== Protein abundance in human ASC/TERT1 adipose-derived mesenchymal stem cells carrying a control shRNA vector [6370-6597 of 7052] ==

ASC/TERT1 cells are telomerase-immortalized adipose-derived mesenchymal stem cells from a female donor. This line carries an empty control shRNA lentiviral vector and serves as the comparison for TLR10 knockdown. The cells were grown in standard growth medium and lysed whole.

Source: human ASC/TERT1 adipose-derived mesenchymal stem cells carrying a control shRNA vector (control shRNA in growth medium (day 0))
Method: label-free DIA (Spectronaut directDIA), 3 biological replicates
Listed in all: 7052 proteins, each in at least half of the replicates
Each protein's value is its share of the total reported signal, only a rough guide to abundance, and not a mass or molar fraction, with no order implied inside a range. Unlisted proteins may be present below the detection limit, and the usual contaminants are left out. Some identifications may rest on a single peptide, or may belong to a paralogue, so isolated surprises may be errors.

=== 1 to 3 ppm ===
Tyrosine-protein kinase ABL2 (ABL2) [P42684]
Isobutyryl-CoA dehydrogenase, mitochondrial (ACAD8) [Q9UKU7]
ADAMTS-like protein 4 (ADAMTSL4) [Q6UY14]
Adipocyte enhancer-binding protein 1 (AEBP1) [Q8IUX7]
AKT-interacting protein (AKTIP) [Q9H8T0]
Dol-P-Glc:Glc(2)Man(9)GlcNAc(2)-PP-Dol alpha-1,2-glucosyltransferase (ALG10/ALG10B) [Q5BKT4]
Protein angel homolog 2 (ANGEL2) [Q5VTE6]
Ankyrin repeat domain-containing protein 40 (ANKRD40) [Q6AI12]
Ankyrin repeat and SAM domain-containing protein 1A (ANKS1A) [Q92625]
Aprataxin and PNK-like factor (APLF) [Q8IW19]
ADP-ribosylation factor-like protein 5A (ARL5A) [Q9Y689]
Arylsulfatase K (ARSK) [Q6UWY0]
Ankyrin repeat and SOCS box protein 1 (ASB1) [Q9Y576]
Atrophin-1 (ATN1) [P54259]
Transcription regulator protein BACH1 (BACH1) [O14867]
BAR/IMD domain-containing adapter protein 2-like 1 (BAIAP2L1) [Q9UHR4]
Bromodomain adjacent to zinc finger domain protein 2A (BAZ2A) [Q9UIF9]
D-beta-hydroxybutyrate dehydrogenase, mitochondrial (BDH1) [Q02338]
Bone morphogenetic protein 1 (BMP1) [P13497]
BCL2/adenovirus E1B 19 kDa protein-interacting protein 3 (BNIP3) [Q12983]
UPF0538 protein C2orf76 (C2orf76) [Q3KRA6]
Splicing factor C9orf78 (C9orf78) [Q9NZ63]
Coiled-coil domain-containing protein 9B (CCDC9B) [Q6ZUT6]
Cerebral cavernous malformations 2 protein (CCM2) [Q9BSQ5]
Cyclin-Y-like protein 1 (CCNYL1) [Q8N7R7]
Centrosomal protein of 89 kDa (CEP89) [Q96ST8]
Ceramide synthase 6 (CERS6) [Q6ZMG9]
Cilia- and flagella-associated protein 141 (CFAP141) [Q5VU69]
Chromatin assembly factor 1 subunit A (CHAF1A) [Q13111]
Chromodomain-helicase-DNA-binding protein 1 (CHD1) [O14646]
Citron Rho-interacting kinase (CIT) [O14578]
Cyclin-dependent kinases regulatory subunit 1 (CKS1B) [P61024]
Calmegin (CLGN) [O14967]
COP9 signalosome complex subunit 9 (COPS9) [Q8WXC6]
Atrial natriuretic peptide-converting enzyme (CORIN) [Q9Y5Q5]
EF-hand calcium-binding domain-containing protein 4B (CRACR2A) [Q9BSW2]
Pro-cathepsin H (CTSH) [P09668]
Cathepsin S (CTSS) [P25774]
Disheveled-associated activator of morphogenesis 1 (DAAM1) [Q9Y4D1]
Dapper homolog 2 (DACT2) [Q5SW24]
DDB1- and CUL4-associated factor 10 (DCAF10) [Q5QP82]
Probable ATP-dependent RNA helicase DDX28 (DDX28) [Q9NUL7]
Probable ATP-dependent RNA helicase DDX49 (DDX49) [Q9Y6V7]
ATP-dependent RNA helicase DDX51 (DDX51) [Q8N8A6]
Probable ATP-dependent RNA helicase DDX59 (DDX59) [Q5T1V6]
Deleted in lung and esophageal cancer protein 1 (DLEC1) [Q9Y238]
Distal membrane-arm assembly complex protein 2 (DMAC2) [Q9NW81]
DmX-like protein 2 (DMXL2) [Q8TDJ6]
Double C2-like domain-containing protein beta (DOC2B) [Q14184]
Dystrobrevin beta (DTNB) [O60941]
tRNA-uridine aminocarboxypropyltransferase 1 (DTWD1) [Q8N5C7]
Segment polarity protein dishevelled homolog DVL-3 (DVL3) [Q92997]
EF-hand calcium-binding domain-containing protein 14 (EFCAB14) [O75071]
Elongin-A2 (ELOA2) [Q8IYF1]
Endoglin (ENG) [P17813]
Ectonucleoside triphosphate diphosphohydrolase 4 (ENTPD4) [Q9Y227]
Nucleoside diphosphate phosphatase ENTPD5 (ENTPD5) [O75356]
Ephrin type-A receptor 5 (EPHA5) [P54756]
Separin (ESPL1) [Q14674]
Homeobox even-skipped homolog protein 2 (EVX2) [Q03828]
Nuclease EXOG, mitochondrial (EXOG) [Q9Y2C4]
Tissue factor (F3) [P13726]
Oxaloacetate tautomerase FAHD2B, mitochondrial (FAHD2B) [Q6P2I3]
Fas apoptotic inhibitory molecule 1 (FAIM) [Q9NVQ4]
Protein FAM167A (FAM167A) [Q96KS9]
Protein FAM193B (FAM193B) [Q96PV7]
F-box only protein 38 (FBXO38) [Q6PIJ6]
F-box/WD repeat-containing protein 11 (FBXW11) [Q9UKB1]
F-BAR domain only protein 1 (FCHO1) [O14526]
L-fucose kinase (FCSK) [Q8N0W3]
FYVE, RhoGEF and PH domain-containing protein 4 (FGD4) [Q96M96]
Formin-2 (FMN2) [Q9NZ56]
Forkhead box protein J3 (FOXJ3) [Q9UPW0]
Polypeptide N-acetylgalactosaminyltransferase 4 (GALNT4) [Q8N4A0]
Gem-associated protein 8 (GEMIN8) [Q9NWZ8]
GMP reductase 1 (GMPR) [P36959]
G patch domain-containing protein 4 (GPATCH4) [Q5T3I0]
G-protein coupled receptor 87 (GPR87) [Q9BY21]
G protein-regulated inducer of neurite outgrowth 1 (GPRIN1) [Q7Z2K8]
Glutathione peroxidase 7 (GPX7) [Q96SL4]
GTP-binding protein 2 (GTPBP2) [Q9BX10]
2-hydroxyacyl-CoA lyase 1 (HACL1) [Q9UJ83]
HAUS augmin-like complex subunit 1 (HAUS1) [Q96CS2]
Headcase protein homolog (HECA) [Q9UBI9]
Probable E3 ubiquitin-protein ligase HERC6 (HERC6) [Q8IVU3]
Homeodomain-only protein (HOPX) [Q9BPY8]
Homeobox protein Hox-A10 (HOXA10) [P31260]
Interferon gamma receptor 1 (IFNGR1) [P15260]
Intraflagellar transport protein 70A (IFT70A) [Q86WT1]
Intraflagellar transport protein 80 homolog (IFT80) [Q9P2H3]
Insulin-like growth factor-binding protein 4 (IGFBP4) [P22692]
Inhibitor of growth protein 4 (ING4) [Q9UNL4]
Integrin beta-2 (ITGB2) [P05107]
Influenza virus NS1A-binding protein (IVNS1ABP) [Q9Y6Y0]
Kelch repeat and BTB domain-containing protein 4 (KBTBD4) [Q9NVX7]
Lysine-specific demethylase 6A (KDM6A) [O15550]
Kinesin-like protein KIF27 (KIF27) [Q86VH2]
Histone-lysine N-methyltransferase 2A (KMT2A) [Q03164]
Histone-lysine N-methyltransferase 2D (KMT2D) [O14686]
Importin subunit alpha-1 (KPNA2) [P52292]
Krev interaction trapped protein 1 (KRIT1) [O00522]
Lysocardiolipin acyltransferase 1 (LCLAT1) [Q6UWP7]
Plastin-2 (LCP1) [P13796]
Probable D-lactate dehydrogenase, mitochondrial (LDHD) [Q86WU2]
Lysyl oxidase homolog 1 (LOXL1) [Q08397]
Acyl-CoA:lysophosphatidylglycerol acyltransferase 1 (LPGAT1) [Q92604]
Tumor necrosis factor receptor superfamily member 3 (LTBR) [P36941]
Mitogen-activated protein kinase kinase kinase kinase 2 (MAP4K2) [Q12851]
Target of rapamycin complex 2 subunit MAPKAP1 (MAPKAP1) [Q9BPZ7]
Microtubule-associated serine/threonine-protein kinase 4 (MAST4) [O15021]
Mediator of RNA polymerase II transcription subunit 6 (MED6) [O75586]
Meteorin (METRN) [Q9UJH8]
Mid1-interacting protein 1 (MID1IP1) [Q9NPA3]
Mitochondrial dynamics protein MIEF1 (MIEF1) [Q9NQG6]
Cyanocobalamin reductase / alkylcobalamin dealkylase (MMACHC) [Q9Y4U1]
Ras-related protein M-Ras (MRAS) [O14807]
Male-specific lethal 1 homolog (MSL1) [Q68DK7]
Macrophage scavenger receptor types I and II (MSR1) [P21757]
Cytochrome c oxidase subunit 3 (MT-CO3) [P00414]
NADH-ubiquinone oxidoreductase chain 5 (MT-ND5) [P03915]
Mitochondrial fission process protein 1 (MTFP1) [Q9UDX5]
Maturin (MTURN) [Q8N3F0]
Neurobeachin-like protein 1 (NBEAL1) [Q6ZS30]
Protein NCBP2AS2 (NCBP2AS2) [Q69YL0]
Bifunctional heparan sulfate N-deacetylase/N-sulfotransferase 2 (NDST2) [P52849]
NADH dehydrogenase (ubiquinone) complex I, assembly factor 6 (NDUFAF6) [Q330K2]
NADH dehydrogenase [ubiquinone] iron-sulfur protein 7, mitochondrial (NDUFS7) [O75251]
Nuclear factor related to kappa-B-binding protein (NFRKB) [Q6P4R8]
Nuclear transcription factor Y subunit gamma (NFYC) [Q13952]
Nidogen-1 (NID1) [P14543]
Nidogen-2 (NID2) [Q14112]
Neurogenic locus notch homolog protein 3 (NOTCH3) [Q9UM47]
Nuclear receptor subfamily 2 group C member 2 (NR2C2) [P49116]
Non-structural maintenance of chromosomes element 4 homolog A (NSMCE4A) [Q9NXX6]
Nuclear speckle splicing regulatory protein 1 (NSRP1) [Q9H0G5]
Cytosolic 5'-nucleotidase 3A (NT5C3A) [Q9H0P0]
Iron-sulfur cluster transfer protein NUBPL (NUBPL) [Q8TB37]
Kinetochore protein Nuf2 (NUF2) [Q9BZD4]
Metalloendopeptidase OMA1, mitochondrial (OMA1) [Q96E52]
Poly [ADP-ribose] polymerase 2 (PARP2) [Q9UGN5]
Pre-mRNA cleavage complex 2 protein Pcf11 (PCF11) [O94913]
Programmed cell death protein 2 (PDCD2) [Q16342]
3',5'-cyclic-AMP phosphodiesterase 4A (PDE4A) [P27815]
CDP-diacylglycerol--glycerol-3-phosphate 3-phosphatidyltransferase, mitochondrial (PGS1) [Q32NB8]
Progesterone-induced-blocking factor 1 (PIBF1) [Q8WXW3]
1-phosphatidylinositol 3-phosphate 5-kinase (PIKFYVE) [Q9Y2I7]
Phospholipase D2 (PLD2) [O14939]
Protein phosphatase 1 regulatory subunit 12B (PPP1R12B) [O60237]
RelA-associated inhibitor (PPP1R13L) [Q8WUF5]
PRAME family member 17 (PRAMEF17) [Q5VTA0]
cGMP-dependent protein kinase 1 (PRKG1) [Q13976]
Protein prune homolog 2 (PRUNE2) [Q8WUY3]
Peroxiredoxin-like 2C (PRXL2C) [Q7RTV5]
Proteasome assembly chaperone 4 (PSMG4) [Q5JS54]
Prostaglandin F2 receptor negative regulator (PTGFRN) [Q9P2B2]
Phosphatidylglycerophosphatase and protein-tyrosine phosphatase 1 (PTPMT1) [Q8WUK0]
Protein preY, mitochondrial (PYURF) [Q96I23]
R3H and coiled-coil domain-containing protein 1 (R3HCC1) [Q9Y3T6]
R3H domain-containing protein 1 (R3HDM1) [Q15032]
R3H domain-containing protein 2 (R3HDM2) [Q9Y2K5]
RNA-binding protein 45 (RBM45) [Q8IUH3]
RNA-binding motif, single-stranded-interacting protein 3 (RBMS3) [Q6XE24]
RNA-binding motif protein, X-linked 2 (RBMX2) [Q9Y388]
Receptor expression-enhancing protein 4 (REEP4) [Q9H6H4]
Reticulophagy regulator 2 (RETREG2) [Q8NC44]
Ras and Rab interactor 2 (RIN2) [Q8WYP3]
E3 ubiquitin-protein ligase RNF139 (RNF139) [Q8WU17]
E3 ubiquitin-protein ligase RNF5 (RNF5) [Q99942]
RNA-binding region-containing protein 3 (RNPC3) [Q96LT9]
Ribonuclease P protein subunit p14 (RPP14) [O95059]
Ras-related GTP-binding protein B (RRAGB) [Q5VZM2]
Sterile alpha motif domain-containing protein 9-like (SAMD9L) [Q8IVG5]
Selenoprotein S (SELENOS) [Q9BQE4]
Serine incorporator 3 (SERINC3) [Q13530]
E3 ubiquitin-protein ligase SH3RF1 (SH3RF1) [Q7Z6J0]
Leucine-rich repeat protein SHOC-2 (SHOC2) [Q9UQ13]
Sodium-dependent phosphate transporter 1 (SLC20A1) [Q8WUM9]
Mitochondrial nicotinamide adenine dinucleotide transporter SLC25A52 (SLC25A52/SLC25A51) [Q3SY17]
Solute carrier family 35 member C2 (SLC35C2) [Q9NQQ7]
SWI/SNF-related matrix-associated actin-dependent regulator of chromatin subfamily D member 1 (SMARCD1) [Q96GM5]
Small integral membrane protein 12 (SMIM12) [Q96EX1]
N-lysine methyltransferase SMYD2 (SMYD2) [Q9NRG4]
Sorting nexin-21 (SNX21) [Q969T3]
Ankyrin repeat domain-containing protein SOWAHC (SOWAHC) [Q53LP3]
Sp110 nuclear body protein (SP110) [Q9HB58]
Sushi repeat-containing protein SRPX (SRPX) [P78539]
Single-stranded DNA-binding protein 3 (SSBP3) [Q9BWW4]
Microtubule nucleation factor SSNA1 (SSNA1) [O43805]
Stomatin-like protein 1 (STOML1) [Q9UBI4]
Synaptogyrin-2 (SYNGR2) [O43760]
Synaptojanin-1 (SYNJ1) [O43426]
Transcription initiation factor TFIID subunit 2 (TAF2) [Q6P1X5]
Transcription initiation factor TFIID subunit 4 (TAF4) [O00268]
Transcription initiation factor TFIID subunit 6 (TAF6) [P49848]
Transcription initiation factor TFIID subunit 9B (TAF9B) [Q9HBM6]
Serine/threonine-protein kinase TAO2 (TAOK2) [Q9UL54]
TBC1 domain family member 20 (TBC1D20) [Q96BZ9]
Transcription elongation factor, mitochondrial (TEFM) [Q96QE5]
Transforming growth factor-beta receptor-associated protein 1 (TGFBRAP1) [Q8WUH2]
Complex I assembly factor TIMMDC1, mitochondrial (TIMMDC1) [Q9NPL8]
TLC domain-containing protein 3A (TLCD3A) [Q8TBR7]
Tolloid-like protein 1 (TLL1) [O43897]
Transmembrane protein 237 (TMEM237) [Q96Q45]
Transmembrane protein 9B (TMEM9B) [Q9NQ34]
Tumor necrosis factor ligand superfamily member 13B (TNFSF13B) [Q9Y275]
TNFAIP3-interacting protein 1 (TNIP1) [Q15025]
tRNA methyltransferase 10 homolog A (TRMT10A) [Q8TBZ6]
tRNA 2'-phosphotransferase 1 (TRPT1) [Q86TN4]
Testis-specific gene 10 protein (TSGA10) [Q9BZW7]
Tsukushi (TSKU) [Q8WUA8]
Thymic stromal lymphopoietin (TSLP) [Q969D9]
Peroxisomal leader peptide-processing protease (TYSND1) [Q2T9J0]
tRNA wybutosine-synthesizing protein 3 homolog (TYW3) [Q6IPR3]
Uridine-cytidine kinase 1 (UCK1) [Q9HA47]
Protein unc-50 homolog (UNC50) [Q53HI1]
Intermembrane lipid transfer protein VPS13B (VPS13B) [Q7Z7G8]
Serine/threonine-protein kinase VRK2 (VRK2) [Q86Y07]
WW domain-binding protein 4 (WBP4) [O75554]
Integrator complex assembly factor WDR73 (WDR73) [Q6P4I2]
WD repeat-containing protein 89 (WDR89) [Q96FK6]
YY1-associated factor 2 (YAF2) [Q8IY57]
Endoribonuclease YbeY (YBEY) [P58557]
Probable ribonuclease ZC3H12C (ZC3H12C) [Q9C0D7]
Zinc finger CCCH-type with G patch domain-containing protein (ZGPAT) [Q8N5A5]
Zinc finger protein 346 (ZNF346) [Q9UL40]
Zinc finger protein 512B (ZNF512B) [Q96KM6]
Zinc finger protein 516 (ZNF516) [Q92618]
Zinc finger protein 589 (ZNF589) [Q86UQ0]